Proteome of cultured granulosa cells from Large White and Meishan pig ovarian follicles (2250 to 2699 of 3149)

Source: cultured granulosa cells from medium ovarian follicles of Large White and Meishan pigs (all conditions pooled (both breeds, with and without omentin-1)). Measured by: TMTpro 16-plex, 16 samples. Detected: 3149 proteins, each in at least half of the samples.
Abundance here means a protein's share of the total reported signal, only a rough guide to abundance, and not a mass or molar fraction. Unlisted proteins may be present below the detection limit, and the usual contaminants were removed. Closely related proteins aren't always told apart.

Pleckstrin homology and RhoGEF domain containing G1 (PLEKHG1): 70 ppm; Cytochrome P450 family 39 subfamily A member 1 (CYP39A1): 69 ppm; ETHE1 persulfide dioxygenase (ETHE1): 69 ppm; Adaptor related protein complex 2 subunit alpha 2 (AP2A2): 69 ppm; Glutathione peroxidase 1 (GPX1): 69 ppm; Complement C2 (C2): 69 ppm; Enoyl-CoA hydratase domain-containing protein 3, mitochondrial (ECHDC3): 69 ppm; ASPSCR1 tether for SLC2A4, UBX domain containing (ASPSCR1): 69 ppm; MAPK activated protein kinase 2 (MAPKAPK2): 69 ppm; Peroxisome proliferator-activated receptor gamma (PPARG): 69 ppm.
NADH:ubiquinone oxidoreductase subunit V3 (NDUFV3): 69 ppm; Leucine zipper and CTNNBIP1 domain containing (LZIC): 69 ppm; Ubiquitin-like-conjugating enzyme ATG3 (ATG3): 68 ppm; DNA-directed RNA polymerase subunit beta (POLR1B): 68 ppm; Guanylate kinase (GUK1): 68 ppm; ADP-ribosylation factor (ARF5): 68 ppm; Origin recognition complex subunit 3 (ORC3): 68 ppm; Sterol regulatory element-binding protein 2 (SREBF2): 68 ppm; Translin (TSN): 68 ppm; Zinc finger protein 638 (ZNF638): 68 ppm.
AP-1 complex subunit mu-1 (AP1M1): 68 ppm; Phospholipase (PLD1): 68 ppm; Prolargin (PRELP): 68 ppm; histone acetyltransferase (KAT2A): 68 ppm; Leukocyte receptor cluster member 8 (LENG8): 68 ppm; Interleukin-33 (IL33): 68 ppm; RNA helicase (DDX42): 68 ppm; Mitogen-activated protein kinase (MAPK3): 67 ppm; Serine/arginine repetitive matrix 2 (SRRM2): 67 ppm; Perilipin-2 (PLIN2): 67 ppm.
URB2 ribosome biosis homolog (URB2): 67 ppm; threonine--tRNA ligase (TARS2): 67 ppm; COUP transcription factor 2 (NR2F2): 67 ppm; Serine/threonine-protein phosphatase (PPP6C): 67 ppm; Transcription factor CP2 (TFCP2): 67 ppm; Integrator complex subunit 8 (INTS8): 67 ppm; Mannosyl-oligosaccharide 1,2-alpha-mannosidase IA (MAN1A1): 67 ppm; Fibrillarin like 1 (FBLL1): 67 ppm; Polypyrimidine tract binding protein 3 (PTBP3): 66 ppm; Cadherin-5 (CDH5): 66 ppm.
CTR9 homolog, Paf1/RNA polymerase II complex component (CTR9): 66 ppm; RAN binding protein 3 (RANBP3): 66 ppm; CobW C-terminal domain-containing protein (ZNG1A): 66 ppm; Adhesion G protein-coupled receptor L4 (ADGRL4): 66 ppm; Pre-mRNA-splicing factor ATP-dependent RNA helicase DHX16 (DHX16): 66 ppm; Protein phosphatase 1 regulatory subunit 7 (PPP1R7): 66 ppm; Ig-like domain-containing protein (LOC100525572): 66 ppm; Muellerian-inhibiting factor (AMH): 66 ppm; CTAGE family member 5 isoform X2 (MIA2): 65 ppm; Stabilin 1 (STAB1): 65 ppm.
Acyl-coenzyme A oxidase (ACOX2): 65 ppm; Required for meiotic nuclear division 1 homolog (RMND1): 65 ppm; Mitochondrial import inner membrane translocase subunit Tim21 (TIMM21): 65 ppm; Collagen alpha-1(XIV) chain (COL14A1): 65 ppm; A-kinase anchoring protein 12 (AKAP12): 65 ppm; peptidylprolyl isomerase (FKBP15): 65 ppm; Chromosome-associated kinesin KIF4A (KIF4A): 65 ppm; Exocyst complex component 5 (EXOC5): 65 ppm; Tyrosine-protein kinase (CSK): 65 ppm; Cell division protein kinase 5 (CDK5): 64 ppm.
Prostaglandin reductase 2 (PTGR2): 64 ppm; Protein arginine N-methyltransferase 5 (PRMT5): 64 ppm; Receptor expression-enhancing protein (REEP5): 64 ppm; Cilia- and flagella-associated protein 36 (CFAP36): 64 ppm; A-kinase anchor protein 13 (AKAP13): 64 ppm; 5'-AMP-activated protein kinase subunit gamma-1 (PRKAG1): 64 ppm; Hexosyltransferase (B3GALT6): 64 ppm; ADRM1 26S proteasome ubiquitin receptor (ADRM1): 64 ppm; Protein SEC13 homolog (SEC13): 64 ppm; Isochorismatase domain-containing protein 1 (ISOC1): 63 ppm.
Ig-like domain-containing protein (F1STC5): 63 ppm; TNF alpha induced protein 8 like 3 (TNFAIP8L3): 63 ppm; U2 snRNP associated SURP domain containing (U2SURP): 63 ppm; Rho guanine nucleotide exchange factor 1 (ARHGEF1): 63 ppm; Transcription factor 25 (TCF25): 63 ppm; Multidrug resistance protein 1 (K7GMM7): 63 ppm; G protein subunit alpha 13 (GNA13): 63 ppm; Phospholipase B-like (PLBD2): 63 ppm; Coenzyme Q8B (COQ8B): 63 ppm; Tetraspanin 14 (TSPAN14): 63 ppm.
Tubulin-specific chaperone D (TBCD): 63 ppm; Abhydrolase domain containing 4, N-acyl phospholipase B (ABHD4): 62 ppm; Exostosin like glycosyltransferase 3 (EXTL3): 62 ppm; RNA binding motif protein 27 (RBM27): 62 ppm; Tectonic family member 2 (TCTN2): 62 ppm; Importin 11 (IPO11): 62 ppm; Dehydrogenase/reductase 7 (DHRS7): 62 ppm; RAB5B, member RAS oncogene family (RAB5B): 62 ppm; long-chain-fatty-acid--CoA ligase (SLC27A4): 62 ppm; Methyltransferase like 9 (METTL9): 62 ppm.
Ubiquitin carboxyl-terminal hydrolase 4 (USP4): 62 ppm; NAD(+) hydrolase SARM1 (SARM1): 62 ppm; PCF11 cleavage and polyadenylation factor subunit (PCF11): 61 ppm; Protein inhibitor of activated STAT 2 (PIAS2): 61 ppm; Kinesin family member 21A (KIF21A): 61 ppm; Angiotensin-converting enzyme (ACE): 61 ppm; Omega-amidase NIT2 (NIT2): 61 ppm; Thioredoxin domain-containing protein 12 (TXNDC12): 61 ppm; Nuclear receptor binding SET domain protein 2 (NSD2): 61 ppm; Cadherin-1 (CDH1): 60 ppm.
Grancalcin (GCA): 60 ppm; Aminoacyl tRNA synthetase complex interacting multifunctional protein 1 (AIMP1): 60 ppm; Polynucleotide kinase 3-phosphatase (PNKP): 60 ppm; Selenoprotein F (SELENOF): 60 ppm; Nurim (NRM): 60 ppm; Endoplasmic reticulum-Golgi intermediate compartment protein (ERGIC2): 60 ppm; Inhibin beta A chain (INHBA): 60 ppm; Pre-mRNA 3 end processing protein WDR33 isoform X1 (WDR33): 60 ppm; Biliverdin reductase B (BLVRB): 60 ppm; Kinesin-like protein (KIF22): 59 ppm.
Synaptojanin 2 binding protein (SYNJ2BP): 59 ppm; Proline rich coiled-coil 1 (PRRC1): 59 ppm; Canopy FGF signaling regulator 2 (CNPY2): 59 ppm; Small ribosomal subunit protein eS26 (RPS26): 59 ppm; N-acetyl-D-glucosamine kinase (NAGK): 59 ppm; Mediator of RNA polymerase II transcription subunit 4 (MED4): 59 ppm; N-terminal kinase-like protein (SCYL1): 59 ppm; Sorting nexin 18 (SNX18): 59 ppm; Leucine rich repeats and calponin homology domain containing 3 (LRCH3): 59 ppm; N-alpha-acetyltransferase 15, NatA auxiliary subunit (NAA15): 59 ppm.
Acetyl-coenzyme A transporter 1 (SLC33A1): 59 ppm; Small ribosomal subunit protein mS26 (MRPS26): 59 ppm; Condensin complex subunit 2 (NCAPH): 58 ppm; Serine/threonine-protein kinase A-Raf (ARAF): 58 ppm; Cytoplasmic dynein 2 light intermediate chain 1 (DYNC2LI1): 58 ppm; ascorbate ferrireductase (transmembrane) (CYB561D2): 58 ppm; Ubiquitin-like protein NEDD8 (NEDD8): 58 ppm; Dynein light intermediate chain (DYNC1LI2): 58 ppm; 5-demethoxyubiquinone hydroxylase, mitochondrial (COQ7): 58 ppm; Mitochondrial ribosomal protein L12 (MRPL12): 58 ppm.
S-methyl-5-thioadenosine phosphorylase (MTAP): 57 ppm; dolichyl-phosphate beta-glucosyltransferase (ALG5): 57 ppm; Sorcin (SRI): 57 ppm; Serine and arginine rich splicing factor 7 (SRSF7): 57 ppm; Fibromodulin (FMOD): 57 ppm; Chymotrypsin-like elastase family member 2A (CELA2A): 57 ppm; Non-SMC condensin II complex subunit G2 (NCAPG2): 57 ppm; THO complex subunit 7 homolog (THOC7): 57 ppm; Transmembrane 9 superfamily member (TM9SF1): 57 ppm; Nucleoporin NDC1 (NDC1): 56 ppm.
GrpE protein homolog (GRPEL1): 56 ppm; Kinetochore protein Spc24 (SPC24): 56 ppm; Carboxymethylenebutenolidase homolog (CMBL): 56 ppm; Endoplasmic reticulum protein SC65 (P3H4): 56 ppm; Atypical kinase COQ8A, mitochondrial (COQ8A): 56 ppm; CCN family member 1 (CCN1): 56 ppm; Glycerol-3-phosphate acyltransferase 4 (GPAT4): 56 ppm; Charged multivesicular body protein 1a (CHMP1A): 56 ppm; Glutaredoxin 3 (GLRX3): 56 ppm; Rho GTPase activating protein 17 (ARHGAP17): 56 ppm.
Tyrosine-protein kinase receptor (DDR1): 56 ppm; Cytochrome c oxidase subunit 1 (MT-CO1): 56 ppm; ATP-dependent RNA helicase DHX30 (DHX30): 56 ppm; Ribosomal protein S5 (RPS5): 56 ppm; Adrenodoxin, mitochondrial (FDX1): 56 ppm; Ubiquitin conjugating enzyme E2 Q1 (UBE2Q1): 56 ppm; ADP-ribosylation factor GTPase-activating protein 3 (ARFGAP3): 56 ppm; GTP-binding protein 10 (GTPBP10): 56 ppm; Synaptosomal-associated protein (SNAP23): 56 ppm; Eukaryotic translation initiation factor 3 subunit M (EIF3M): 56 ppm.
Protein tweety homolog (TTYH3): 55 ppm; ADAM metallopeptidase with thrombospondin type 1 motif 1 (ADAMTS1): 55 ppm; Golgi reassembly stacking protein 2 (GORASP2): 55 ppm; PPFIA binding protein 1 (PPFIBP1): 55 ppm; alpha-1,2-Mannosidase (MAN1A2): 55 ppm; CDK5 regulatory subunit associated protein 3 (CDK5RAP3): 55 ppm; Beta-glucuronidase (GUSB): 55 ppm; Potassium channel tetramerization domain containing 1 (KCTD1): 55 ppm; Matrix AAA peptidase interacting protein 1 (MAIP1): 55 ppm; HECT-type E3 ubiquitin transferase (HERC2): 55 ppm.
Biglycan (BGN): 55 ppm; non-specific serine/threonine protein kinase (CSNK1A1): 55 ppm; ARVCF delta catenin family member (ARVCF): 55 ppm; X-ray repair cross complementing 1 (XRCC1): 55 ppm; V-type proton ATPase subunit a (ATP6V0A1): 55 ppm; DNA repair protein complementing XP-C cells isoform 5 (XPC): 55 ppm; Nucleolar protein 8 (NOL8): 54 ppm; Receptor expression-enhancing protein (REEP3): 54 ppm; Guided entry of tail-anchored proteins factor 4 (GET4): 54 ppm; ceramidase (ASAH1): 54 ppm.
NADP-dependent malic enzyme (ME1): 54 ppm; Schlafen family member 11 (SLFN11): 54 ppm; Parvalbumin (PVALB): 54 ppm; Latent transforming growth factor beta binding protein 1 (LTBP1): 54 ppm; SFRS6 (SRSF6): 54 ppm; WD repeat-containing protein 35 (WDR35): 54 ppm; DNA polymerase delta subunit 3 (POLD3): 54 ppm; Calcium homeostasis endoplasmic reticulum protein (CHERP): 54 ppm; ribonuclease P (PRORP): 54 ppm; ATP synthase F(0) complex subunit e, mitochondrial (ATP5ME): 53 ppm.
Intraflagellar transport 27 (IFT27): 53 ppm; Trafficking protein particle complex subunit 11 (TRAPPC11): 53 ppm; 2-5 oligoadenylate synthase (OAS2): 53 ppm; VPS26, retromer complex component A (VPS26A): 53 ppm; Conserved oligomeric Golgi complex subunit 5 (COG5): 53 ppm; Splicing factor 3a subunit 3 (SF3A3): 53 ppm; E3 ubiquitin protein ligase (RNF20): 53 ppm; Large ribosomal subunit protein uL15 (RPL27A): 53 ppm; Ras-related protein Rab-13 (RAB13): 53 ppm; GTPase NRas (NRAS): 53 ppm.
Ubiquitin carboxyl-terminal hydrolase (USP10): 53 ppm; Pre-mRNA-splicing regulator WTAP (WTAP): 53 ppm; Vacuolar protein-sorting-associated protein 25 (VPS25): 53 ppm; Putative hydroxypyruvate isomerase (HYI): 53 ppm; procollagen-proline 3-dioxygenase (P3H3): 53 ppm; Thrombospondin type 1 domain containing 4 (THSD4): 53 ppm; Caveolin-1 (CAV1): 52 ppm; Carbonic anhydrase (CA2): 52 ppm; Charged multivesicular body protein 4A (CHMP4A): 52 ppm; C-type lectin domain containing 11A (CLEC11A): 52 ppm.
Charged multivesicular body protein 3 (CHMP3): 52 ppm; RAB3 GTPase activating non-catalytic protein subunit 2 (RAB3GAP2): 52 ppm; Mitochondrial ribosomal protein S14 (MRPS14): 52 ppm; RB transcriptional corepressor 1 (RB1): 52 ppm; HAUS augmin like complex subunit 8 (HAUS8): 52 ppm; WD repeat-containing protein 26 (WDR26): 52 ppm; Amine oxidase (LOC110256000): 52 ppm; RAS like proto-oncogene A (RALA): 52 ppm; Fibulin-5 (FBLN5): 52 ppm; DNA primase large subunit (PRIM2): 52 ppm.
WD repeat domain 36 (WDR36): 52 ppm; Divergent protein kinase domain 2A (DIPK2A): 52 ppm; Remodeling and spacing factor 1 (RSF1): 52 ppm; Large ribosomal subunit protein uL10m (MRPL10): 52 ppm; Casein kinase 2 alpha 2 (CSNK2A2): 52 ppm; Laminin G domain-containing protein (NRXN1): 52 ppm; Thymocyte nuclear protein 1 (THYN1): 51 ppm; Amine oxidase [flavin-containing] A (MAOA): 51 ppm; Protein kinase C (PRKCB): 51 ppm; Eukaryotic translation initiation factor 3 subunit C (EIF3C): 51 ppm.
E3 ubiquitin-protein ligase RNF170 (RNF170): 51 ppm; Phosphatidylinositol glycan anchor biosynthesis class U (PIGU): 51 ppm; Pumilio RNA binding family member 2 (PUM2): 51 ppm; Serine and arginine rich splicing factor 3 (SRSF3): 51 ppm; Ribosomal RNA processing 1B (RRP1B): 51 ppm; RBR-type E3 ubiquitin transferase (ARIH1): 50 ppm; General transcription and DNA repair factor IIH helicase subunit XPB (ERCC3): 50 ppm; RAB43, member RAS onco family (RAB43): 50 ppm; Nicotinamide-nucleotide adenylyltransferase (NMNAT3): 50 ppm; Eukaryotic translation initiation factor 4E (EIF4E): 50 ppm.
NAD(P)H-hydrate epimerase (NAXE): 50 ppm; Armadillo repeat-containing protein 8 (ARMC8): 50 ppm; 28S ribosomal protein S2, mitochondrial (MRPS2): 50 ppm; Transforming growth factor beta-1-induced transcript 1 protein (TGFB1I1): 50 ppm; Zinc finger CCCH domain-containing protein 14 (ZC3H14): 50 ppm; Large ribosomal subunit protein mL49 (MRPL49): 50 ppm; Glycoprotein nmb (GPNMB): 49 ppm; O-acyltransferase (SOAT1): 49 ppm; L-aminoadipate-semialdehyde dehydrogenase-phosphopantetheinyl transferase (AASDHPPT): 49 ppm; Enolase-phosphatase E1 (ENOPH1): 49 ppm.
choline-phosphate cytidylyltransferase (PCYT1A): 49 ppm; ATP-dependent RNA helicase (DDX24): 49 ppm; VGF nerve growth factor inducible (VGF): 49 ppm; Vacuolar protein sorting-associated protein 33B (VPS33B): 49 ppm; Telomeric repeat-binding factor 2 (TERF2): 49 ppm; PHD finger protein 2 (PHF2): 49 ppm; AP complex subunit sigma (AP2S1): 49 ppm; Peptidase S1 domain-containing protein (LOC110261434): 49 ppm; DDB1 and CUL4 associated factor 7 (DCAF7): 49 ppm; Transmembrane protein 97 (TMEM97): 48 ppm.
E3 ubiquitin protein ligase (RNF40): 48 ppm; Dickkopf WNT signaling pathway inhibitor 3 (DKK3): 48 ppm; Dedicator of cytokinesis 5 (DOCK5): 48 ppm; RING-type E3 ubiquitin transferase (PPIL2): 48 ppm; Inositol 1,4,5-trisphosphate receptor (ITPR1): 48 ppm; Guanylate cyclase (NPR2): 48 ppm; Thialysine N-epsilon-acetyltransferase (SAT2): 48 ppm; Dyskerin pseudouridine synthase 1 (DKC1): 48 ppm; COP9 signalosome subunit 5 (COPS5): 48 ppm; Tyrosine-protein phosphatase non-receptor type (PTPN11): 48 ppm.
RAD50 interactor 1 (RINT1): 48 ppm; thioredoxin-disulfide reductase (TXNRD2): 48 ppm; Protein HIRA (HIRA): 47 ppm; Propionyl-CoA carboxylase beta chain, mitochondrial (PCCB): 47 ppm; Threonine aldolase 1 (THA1): 47 ppm; UDP-N-acetylglucosamine pyrophosphorylase 1 (UAP1): 47 ppm; Tripeptidyl-peptidase 2 (TPP2): 47 ppm; Syntaxin 12 (STX12): 47 ppm; Ribosomal protein S6 kinase (RPS6KA3): 47 ppm; Mediator of RNA polymerase II transcription subunit 17 (MED17): 47 ppm.
Regulator of microtubule dynamics protein 1 (RMDN1): 47 ppm; 1-phosphatidylinositol 4-kinase (PI4KA): 47 ppm; Cytoplasmic FMR1-interacting protein (CYFIP2): 47 ppm; Telomeric repeat-binding factor (TERF1): 47 ppm; Dehydrogenase/reductase 11 (DHRS11): 47 ppm; DnaJ heat shock protein family (Hsp40) member C1 (DNAJC1): 47 ppm; Delta-aminolevulinic acid dehydratase (ALAD): 47 ppm; Serine/threonine-protein phosphatase (PPP5C): 47 ppm; Glycylpeptide N-tetradecanoyltransferase (NMT1): 46 ppm; VPS39 subunit of HOPS complex (VPS39): 46 ppm.
F-actin monooxygenase (MICAL2): 46 ppm; Pre-mRNA 3-end-processing factor FIP1 (FIP1L1): 46 ppm; ADP-ribosyl cyclase/cyclic ADP-ribose hydrolase (BST1): 46 ppm; GPI ethanolamine phosphate transferase 1 (PIGN): 46 ppm; Diphosphomevalonate decarboxylase (MVD): 46 ppm; Acyl-protein thioesterase 1 (LYPLA1): 46 ppm; 10-formyltetrahydrofolate dehydrogenase (ALDH1L1): 46 ppm; Importin 4 (IPO4): 46 ppm; Neurogenic locus notch homolog protein 2 isoform 1 preproprotein (NOTCH2): 46 ppm; Scribble planar cell polarity protein (SCRIB): 46 ppm.
Pyridoxal phosphate homeostasis protein (PLPBP): 46 ppm; Large ribosomal subunit protein uL15m (MRPL15): 46 ppm; Sterol regulatory element-binding protein 1 (SREBF1): 46 ppm; Tyrosine-protein phosphatase non-receptor type (PTPN1): 46 ppm; Translocon-associated protein subunit gamma (SSR3): 46 ppm; Solute carrier family 25 member 36 (SLC25A36): 46 ppm; Peroxisomal biogenesis factor 19 (PEX19): 46 ppm; Cytosolic purine 5-nucleotidase (NT5C2): 46 ppm; polynucleotide adenylyltransferase (PAPOLG): 45 ppm; Phosphoglycerate mutase (BPGM): 45 ppm.
Nectin cell adhesion molecule 2 (NECTIN2): 45 ppm; Alkaline phosphatase (ALPL): 45 ppm; Protein S100-A14 isoform X1 (S100A14): 45 ppm; peptidylprolyl isomerase (FKBP3): 45 ppm; Hexose-6-phosphate dehydrogenase/glucose 1-dehydrogenase (H6PD): 45 ppm; Ras-related protein Rab-34 (RAB34): 45 ppm; Kinesin family member 13B (KIF13B): 45 ppm; Tropomodulin 3 (TMOD3): 45 ppm; U3 small nucleolar RNA-associated protein 18 homolog (UTP18): 45 ppm; histidine--tRNA ligase (HARS2): 44 ppm.
protein-tyrosine-phosphatase (PTPRG): 44 ppm; HECT and RLD domain containing E3 ubiquitin protein ligase 4 (HERC4): 44 ppm; Thioredoxin reductase 1, cytoplasmic (TXNRD1): 44 ppm; Ubiquinone biosynthesis protein COQ4 homolog, mitochondrial (COQ4): 44 ppm; Pre-rRNA-processing protein TSR1 homolog (TSR1): 44 ppm; Coiled-coil domain containing 90B (CCDC90B): 44 ppm; Bromodomain adjacent to zinc finger domain 1A (BAZ1A): 44 ppm; DNA-directed RNA polymerase II subunit RPB11-a (POLR2J): 44 ppm; Acyl-CoA-binding domain-containing protein 5 (ACBD5): 44 ppm; Casein kinase II subunit beta (CSNK2B): 44 ppm.
Aldehyde oxidase 1 (AOX1): 44 ppm; Condensin-2 complex subunit D3 (NCAPD3): 44 ppm; D-beta-hydroxybutyrate dehydrogenase, mitochondrial (BDH1): 44 ppm; Peroxisomal assembly protein PEX3 (PEX3): 44 ppm; ATP binding cassette subfamily D member 4 (ABCD4): 43 ppm; HAUS augmin like complex subunit 6 (HAUS6): 43 ppm; O-acetyl-ADP-ribose deacetylase 1 (OARD1): 43 ppm; Plasminogen activator inhibitor 1 RNA-binding protein isoform 1 (SERBP1): 43 ppm; Proteasome activator complex subunit 4 (PSME4): 43 ppm; Metastasis associated 1 family member 3 (MTA3): 43 ppm.
Protein YIPF3 (YIPF3): 43 ppm; Cyclin-dependent kinase 6 (CDK6): 43 ppm; Adenosine 3-phospho 5-phosphosulfate transporter 1 (SLC35B2): 43 ppm; Cyclin-dependent kinase 9 (CDK9): 43 ppm; Nuclear receptor binding protein 1 (NRBP1): 43 ppm; Ubiquitin-protein ligase E3A (UBE3A): 43 ppm; Rho guanine nucleotide exchange factor 10 (ARHGEF10): 43 ppm; Farnesyl pyrophosphate synthase (FDPS): 43 ppm; MAP3K12 binding inhibitory protein 1 (MBIP): 43 ppm; Cyclin-dependent kinase 4 (CDK4): 43 ppm.
EH domain containing 2 (EHD2): 43 ppm; Eukaryotic translation initiation factor 2A (EIF2A): 43 ppm; Torsin family 3 member A (TOR3A): 43 ppm; Ubiquitin conjugating enzyme E2 O (UBE2O): 43 ppm; Squalene monooxygenase (SQLE): 43 ppm; Ectoderm-neural cortex protein 1 (ENC1): 42 ppm; Protein tyrosine phosphatase non-receptor type 23 (PTPN23): 42 ppm; Hexokinase-2 (HK2): 42 ppm; Condensin-2 complex subunit H2 (NCAPH2): 42 ppm; Large ribosomal subunit protein uL3m (MRPL3): 42 ppm.
Gamma-glutamyl carboxylase (GGCX): 42 ppm; Pseudouridine synthase 1 (PUS1): 42 ppm; RING-type E3 ubiquitin transferase (MUL1): 42 ppm; Drebrin like (DBNL): 42 ppm; vitamin-K-epoxide reductase (warfarin-sensitive) (VKORC1): 42 ppm; Reversion inducing cysteine rich protein with kazal motifs (RECK): 42 ppm; Calcium-independent phospholipase A2-gamma isoform 1 (PNPLA8): 41 ppm; Bis(5'-nucleosyl)-tetraphosphatase [asymmetrical] (NUDT2): 41 ppm; Serpin domain-containing protein (LOC396684): 41 ppm; protein kinase C (PKN1): 41 ppm.
Rho guanine nucleotide exchange factor 7 (ARHGEF7): 41 ppm; Polypeptide N-acetylgalactosaminyltransferase (GALNT18): 41 ppm; Transcription intermediary factor 1-alpha isoform X1 (TRIM24): 41 ppm; SH3 and PX domains 2B (SH3PXD2B): 41 ppm; THO complex 1 (THOC1): 41 ppm; Baculoviral IAP repeat containing 6 (BIRC6): 41 ppm; E3 ubiquitin-protein ligase makorin-2 (MKRN2): 41 ppm; Mediator of RNA polymerase II transcription subunit 14 (MED14): 41 ppm; Chromobox 1 (CBX1): 41 ppm; RING-type E3 ubiquitin transferase (RNF123): 40 ppm.
ADP-ribosylation factor 6 (ARF6): 40 ppm; Zinc finger protein 281 (ZNF281): 40 ppm; Protocadherin 18 (PCDH18): 40 ppm; TBC1 domain family member 4 (TBC1D4): 40 ppm; CDKN2A interacting protein (CDKN2AIP): 40 ppm; Cortactin (CTTN): 40 ppm; mRNA cap guanine-N7 methyltransferase (RNMT): 40 ppm; CTD small phosphatase like 2 (CTDSPL2): 40 ppm; Small ubiquitin-related modifier 1 (SUMO1): 40 ppm; Large ribosomal subunit protein eL42 (RPL36A): 40 ppm.
Oxidation resistance protein 1 (OXR1): 40 ppm; Protein phosphatase 6 regulatory subunit 3 (PPP6R3): 40 ppm; Vitamin K-dependent protein C (PROC): 40 ppm; Glycoprotein 2 (GP2): 39 ppm; Rac GTPase activating protein 1 (RACGAP1): 39 ppm; DNA topoisomerase II binding protein 1 (TOPBP1): 39 ppm; Elongator complex protein 1 (ELP1): 39 ppm; Cullin-1 (CUL1): 39 ppm; Reticulophagy regulator family member 2 (RETREG2): 39 ppm; Dipeptidyl peptidase 3 (DPP3): 39 ppm.
Caspase-3 (CASP3): 39 ppm; Reticulophagy regulator 3 (RETREG3): 39 ppm; G protein-coupled receptor 107 (GPR107): 39 ppm; NSFL1 cofactor p47 (NSFL1C): 39 ppm; Semaphorin 3A (SEMA3A): 39 ppm; Protein phosphatase 1 regulatory subunit 8 (PPP1R8): 39 ppm; Low-density lipoprotein receptor (VLDLR): 38 ppm; Leukotriene A(4) hydrolase (LTA4H): 38 ppm; Large ribosomal subunit protein uL24m (MRPL24): 38 ppm; AT-rich interaction domain 1B (ARID1B): 38 ppm.
Sidekick cell adhesion molecule 1 (SDK1): 38 ppm; Aminoacyl tRNA synthase complex-interacting multifunctional protein 2 (AIMP2): 38 ppm; Mitochondrial chaperone BCS1 (BCS1L): 38 ppm; Cofilin-2 (CFL2): 38 ppm; Cytochrome c oxidase subunit 7B, mitochondrial (COX7B): 38 ppm; RNA uridylyltransferase (TUT4): 38 ppm; Zinc finger NFX1-type containing 1 (ZNFX1): 38 ppm; RTF1 homolog, Paf1/RNA polymerase II complex component (RTF1): 38 ppm; MARCKS-related protein (MARCKSL1): 38 ppm; Serine/threonine-protein phosphatase (PPP3CA): 38 ppm.
Protein XRP2 (RP2): 38 ppm; Phosphatidylinositol 3-kinase catalytic subunit type 3 (PIK3C3): 38 ppm; NADH-ubiquinone oxidoreductase chain 2 (MT-ND2): 37 ppm; Peroxisomal ATPase PEX1 (PEX1): 37 ppm; Pyrroline-5-carboxylate reductase (PYCR3): 37 ppm; EH domain containing 4 (EHD4): 37 ppm; Programmed cell death 5 (PDCD5): 37 ppm; CCCTC-binding factor (CTCF): 37 ppm; Dihydroxyacetone phosphate acyltransferase (GNPAT): 37 ppm; B-TFIID TATA-box binding protein associated factor 1 (BTAF1): 37 ppm.
Deoxyuridine 5-triphosphate nucleotidohydrolase (DUT): 37 ppm; Retinoic acid induced 14 (RAI14): 37 ppm; Serpin domain-containing protein (LOC106504545): 37 ppm; Bet1 golgi vesicular membrane trafficking protein (BET1): 37 ppm; MICOS complex subunit (APOO): 37 ppm; Thyroid hormone receptor interactor 11 (TRIP11): 37 ppm; Cullin 4B (CUL4B): 37 ppm; ATP-dependent RNA helicase (DDX47): 36 ppm; Forkhead box P1 (FOXP1): 36 ppm; Phosphodiesterase (PDE5A): 36 ppm.
Actin-related protein 2/3 complex subunit 5 (ARPC5L): 36 ppm; UDP-glucose 4-epimerase (GALE): 36 ppm; Charged multivesicular body protein 2a (CHMP2A): 36 ppm; DDB1- and CUL4-associated factor 13 (DCAF13): 36 ppm; Plastin 1 (PLS1): 36 ppm; Thioredoxin domain-containing protein 17 (TXNDC17): 36 ppm; RNA helicase (DHX38): 36 ppm; Exportin-4 (XPO4): 36 ppm; Adhesion G protein-coupled receptor L2 (ADGRL2): 36 ppm; Legumain (LGMN): 36 ppm.